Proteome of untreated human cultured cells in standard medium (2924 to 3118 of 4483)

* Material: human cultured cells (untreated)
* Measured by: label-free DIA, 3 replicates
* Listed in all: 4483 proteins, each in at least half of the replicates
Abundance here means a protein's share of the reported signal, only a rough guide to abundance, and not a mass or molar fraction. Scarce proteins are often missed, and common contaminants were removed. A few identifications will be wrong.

Rank	Gene	Protein	Amount (ppm)
2924	MCAT	Malonyl-CoA-acyl carrier protein transacylase, mitochondrial	41
2925	ITGA6	Integrin alpha-6	41
2926	ATP2B4	Plasma membrane calcium-transporting ATPase 4	41
2927	GOLGA3	Golgin subfamily A member 3	41
2928	DICER1	Endoribonuclease Dicer	41
2929	COMMD2	COMM domain-containing protein 2	41
2930	SEPHS2	Selenide, water dikinase 2	41
2931	ERLIN1	Erlin-1	41
2932	SRA1	Steroid receptor RNA activator 1	40
2933	RNMT	mRNA cap guanine-N(7) methyltransferase	40
2934	ADPRS	ADP-ribosylhydrolase ARH3	40
2935	TRMT6	tRNA (adenine(58)-N(1))-methyltransferase non-catalytic subunit TRM6	40
2936	BIN1	Myc box-dependent-interacting protein 1	40
2937	HNRNPUL2	Heterogeneous nuclear ribonucleoprotein U-like protein 2	40
2938	PRKCA	Protein kinase C alpha type	40
2939	CDK2AP1	Cyclin-dependent kinase 2-associated protein 1	40
2940	UBAC2	Ubiquitin-associated domain-containing protein 2	40
2941	NME7	Nucleoside diphosphate kinase homolog 7	40
2942	FUNDC2	FUN14 domain-containing protein 2	40
2943	NUP160	Nuclear pore complex protein Nup160	40
2944	DNAJC10	DnaJ homolog subfamily C member 10	40
2945	EIF2B2	Translation initiation factor eIF2B subunit beta	40
2946	CNN2	Calponin-2	40
2947	CT45A10/CT45A8/CT45A9/…	Cancer/testis antigen family 45 member A10	40
2948	PDK3	[Pyruvate dehydrogenase (acetyl-transferring)] kinase isozyme 3, mitochondrial	40
2949	HERC2	E3 ubiquitin-protein ligase HERC2	40
2950	SPAST	Spastin	40
2951	COMTD1	Catechol O-methyltransferase domain-containing protein 1	40
2952	NISCH	Nischarin	40
2953	WASF2	Actin-binding protein WASF2	40
2954	RAE1	mRNA export factor RAE1	40
2955	PRKCI	Protein kinase C iota type	40
2956	ACP2	Lysosomal acid phosphatase	40
2957	STX5	Syntaxin-5	40
2958	ZC3H4	Zinc finger CCCH domain-containing protein 4	40
2959	LSG1	Large subunit GTPase 1 homolog	39
2960	TOM1	Target of Myb1 membrane trafficking protein	39
2961	NAPG	Gamma-soluble NSF attachment protein	39
2962	GEMIN6	Gem-associated protein 6	39
2963	DPP9	Dipeptidyl peptidase 9	39
2964	TOMM7	Mitochondrial import receptor subunit TOM7 homolog	39
2965	MARS2	Methionine--tRNA ligase, mitochondrial	39
2966	TRMT5	tRNA (guanine(37)-N(1))-methyltransferase	39
2967	IFIT5	Interferon-induced protein with tetratricopeptide repeats 5	39
2968	OTUD6B	Deubiquitinase OTUD6B	39
2969	SUSD5	Sushi domain-containing protein 5	39
2970	QRSL1	Glutamyl-tRNA(Gln) amidotransferase subunit A, mitochondrial	39
2971	HIKESHI	Protein Hikeshi	39
2972	GTPBP3	5-taurinomethyluridine-[tRNA] synthase subunit GTPB3, mitochondrial	39
2973	BOD1L1	Biorientation of chromosomes in cell division protein 1-like 1	39
2974	DCAF1	DDB1- and CUL4-associated factor 1	39
2975	TIMM29	Mitochondrial import inner membrane translocase subunit Tim29	39
2976	PRKAG1	5'-AMP-activated protein kinase subunit gamma-1	39
2977	PDPR	Pyruvate dehydrogenase phosphatase regulatory subunit, mitochondrial	39
2978	C1orf122	Uncharacterized protein C1orf122	39
2979	RSRC2	Arginine/serine-rich coiled-coil protein 2	39
2980	USP19	ubiquitinyl hydrolase 1	39
2981	METTL2A	tRNA N(3)-cytidine methyltransferase METTL2A	39
2982	HEXIM1	Protein HEXIM1	39
2983	GYG1	Glycogenin-1	39
2984	RNF2	E3 ubiquitin-protein ligase RING2	39
2985	CD320	CD320 antigen	39
2986	TRA2B	Transformer-2 protein homolog beta	39
2987	TBL3	Transducin beta-like protein 3	39
2988	DHTKD1	2-oxoadipate dehydrogenase complex component E1	39
2989	NUB1	NEDD8 ultimate buster 1	39
2990	OSBPL8	Oxysterol-binding protein-related protein 8	39
2991	PPFIA1	Liprin-alpha-1	39
2992	YIPF3	Protein YIPF3	39
2993	NUMB	Protein numb homolog	39
2994	TBCC	Tubulin-specific chaperone C	39
2995	ATXN2	Ataxin-2	39
2996	H1-0	Histone H1.0	39
2997	CLASP1	CLIP-associating protein 1	39
2998	FXR2	FMR1 autosomal homolog 2	38
2999	SAP30BP	SAP30-binding protein	38
3000	COG7	Conserved oligomeric Golgi complex subunit 7	38
3001	TLE4	Transducin-like enhancer protein 4	38
3002	UNG	Uracil-DNA glycosylase	38
3003	TEX10	Testis-expressed protein 10	38
3004	UNC119	Protein unc-119 homolog A	38
3005	ARMC8	Armadillo repeat-containing protein 8	38
3006	MED30	Mediator of RNA polymerase II transcription subunit 30	38
3007	LIN28B	Protein lin-28 homolog B	38
3008	SCAMP1	Secretory carrier-associated membrane protein 1	38
3009	USP8	Ubiquitin carboxyl-terminal hydrolase 8	38
3010	PWP2	Periodic tryptophan protein 2 homolog	38
3011	ISCU	Iron-sulfur cluster assembly enzyme ISCU	38
3012	FN3KRP	Ketosamine-3-kinase	38
3013	STAM	Signal transducing adapter molecule 1	38
3014	ARMC1	Armadillo repeat-containing protein 1	38
3015	RECQL5	ATP-dependent DNA helicase Q5	38
3016	CNOT7	CCR4-NOT transcription complex subunit 7	38
3017	XRCC4	DNA repair protein XRCC4	38
3018	UBXN7	UBX domain-containing protein 7	38
3019	NT5DC3	5'-nucleotidase domain-containing protein 3	38
3020	WARS2	Tryptophan--tRNA ligase, mitochondrial	38
3021	NFATC2IP	NFATC2-interacting protein	38
3022	RTL8A	Retrotransposon Gag-like protein 8A	38
3023	DCUN1D1	DCN1-like protein 1	38
3024	ALDH16A1	Aldehyde dehydrogenase family 16 member A1	38
3025	PPAN	Suppressor of SWI4 1 homolog	38
3026	PRKAA1	5'-AMP-activated protein kinase catalytic subunit alpha-1	38
3027	C19orf25	UPF0449 protein C19orf25	38
3028	SZRD1	SUZ RNA-binding domain-containing	38
3029	CDK7	Cyclin-dependent kinase 7	38
3030	LRRFIP1	Leucine-rich repeat flightless-interacting protein 1	38
3031	SRXN1	Sulfiredoxin-1	38
3032	DDX28	Probable ATP-dependent RNA helicase DDX28	38
3033	CNNM3	Metal transporter CNNM3	38
3034	TACC3	Transforming acidic coiled-coil-containing protein 3	38
3035	LRATD2	Protein LRATD2	38
3036	DDX24	ATP-dependent RNA helicase DDX24	38
3037	TOLLIP	Toll-interacting protein	38
3038	PIK3R4	Phosphoinositide 3-kinase regulatory subunit 4	38
3039	SH3PXD2B	SH3 and PX domain-containing protein 2B	37
3040	NADK2	NAD kinase 2, mitochondrial	37
3041	HPF1	Histone PARylation factor 1	37
3042	WDR36	WD repeat-containing protein 36	37
3043	GAR1	H/ACA ribonucleoprotein complex subunit 1	37
3044	POGLUT2	Protein O-glucosyltransferase 2	37
3045	KIF3B	Kinesin-like protein KIF3B	37
3046	EPN1	Epsin-1	37
3047	GIT1	ARF GTPase-activating protein GIT1	37
3048	UBE2R2	Ubiquitin-conjugating enzyme E2 R2	37
3049	DSG2	Desmoglein-2	37
3050	FHOD1	FH1/FH2 domain-containing protein 1	37
3051	GGA2	ADP-ribosylation factor-binding protein GGA2	37
3052	ORC5	Origin recognition complex subunit 5	37
3053	TIMMDC1	Complex I assembly factor TIMMDC1, mitochondrial	37
3054	MAPKAPK2	MAP kinase-activated protein kinase 2	37
3055	CAT	Catalase	37
3056	SLC25A12	Electrogenic aspartate/glutamate antiporter SLC25A12, mitochondrial	37
3057	CCNT1	Cyclin-T1	37
3058	LRRC41	Leucine-rich repeat-containing protein 41	37
3059	TMEM30A	Cell cycle control protein 50A	37
3060	PIGT	GPI-anchor transamidase component PIGT	37
3061	LGALS3BP	Galectin-3-binding protein	37
3062	TSEN34	tRNA-splicing endonuclease subunit Sen34	37
3063	HMGCL	Hydroxymethylglutaryl-CoA lyase, mitochondrial	37
3064	HMGA1	High mobility group protein HMG-I/HMG-Y	37
3065	CNOT2	CCR4-NOT transcription complex subunit 2	37
3066	ATG9A	Autophagy-related protein 9A	37
3067	PIR	Pirin	37
3068	ATP6V0A2	V-type proton ATPase 116 kDa subunit a 2	37
3069	GUK1	Guanylate kinase 1	37
3070	ERMP1	Endoplasmic reticulum metallopeptidase 1	37
3071	ANKRD17	Ankyrin repeat domain-containing protein 17	36
3072	NFXL1	NF-X1-type zinc finger protein NFXL1	36
3073	VPS45	Vacuolar protein sorting-associated protein 45	36
3074	USP11	Ubiquitin carboxyl-terminal hydrolase	36
3075	QPRT	Nicotinate-nucleotide pyrophosphorylase [carboxylating]	36
3076	HOOK1	Protein Hook homolog 1	36
3077	MEMO1	Protein MEMO1	36
3078	MZT2B	Mitotic-spindle organizing protein 2B	36
3079	RPAP2	Putative RNA polymerase II subunit B1 CTD phosphatase RPAP2	36
3080	PPFIBP1	Liprin-beta-1	36
3081	BRAT1	Integrator complex assembly factor BRAT1	36
3082	TMEM126A	Transmembrane protein 126A	36
3083	ALDH1L2	Mitochondrial 10-formyltetrahydrofolate dehydrogenase	36
3084	EXOC5	Exocyst complex component 5	36
3085	HOXB9	Homeobox protein Hox-B9	36
3086	PRKRA	Interferon-inducible double-stranded RNA-dependent protein kinase activator A	36
3087	REPS1	RalBP1-associated Eps domain-containing protein 1	36
3088	STAG2	Cohesin subunit SA-2	36
3089	OSBPL9	Oxysterol-binding protein-related protein 9	36
3090	AURKA	Aurora kinase A	36
3091	HAUS5	HAUS augmin-like complex subunit 5	36
3092	KHDC4	KH homology domain-containing protein 4	36
3093	PIP4K2C	Phosphatidylinositol 5-phosphate 4-kinase type-2 gamma	36
3094	TRABD	TraB domain-containing protein	36
3095	EXOC3	Exocyst complex component 3	36
3096	NAF1	H/ACA ribonucleoprotein complex non-core subunit NAF1	36
3097	SNX17	Sorting nexin-17	36
3098	CERS6	Ceramide synthase 6	36
3099	MYCBP2	E3 ubiquitin-protein ligase MYCBP2	36
3100	MAN1A1	Mannosyl-oligosaccharide 1,2-alpha-mannosidase IA	36
3101	PPP1R2	Protein phosphatase inhibitor 2	36
3102	PLCB3	1-phosphatidylinositol 4,5-bisphosphate phosphodiesterase beta-3	36
3103	GGCX	Vitamin K-dependent gamma-carboxylase	36
3104	GPAT4	Glycerol-3-phosphate acyltransferase 4	36
3105	PPWD1	Peptidylprolyl isomerase domain and WD repeat-containing protein 1	36
3106	NELFE	Negative elongation factor E	36
3107	VAC14	Protein VAC14 homolog	36
3108	BPHL	Serine hydrolase BPHL	36
3109	SMYD5	Protein-lysine N-trimethyltransferase SMYD5	36
3110	NOL9	Polynucleotide 5'-hydroxyl-kinase NOL9	36
3111	TMTC3	Protein O-mannosyl-transferase TMTC3	36
3112	RAD21	Double-strand-break repair protein rad21 homolog	35
3113	DIP2B	Disco-interacting protein 2 homolog B	35
3114	PDF	Peptide deformylase, mitochondrial	35
3115	DNAJC13	DnaJ homolog subfamily C member 13	35
3116	DCK	Deoxycytidine kinase	35
3117	COMMD3	COMM domain-containing protein 3	35
3118	APLP2	Amyloid beta precursor like protein 2	35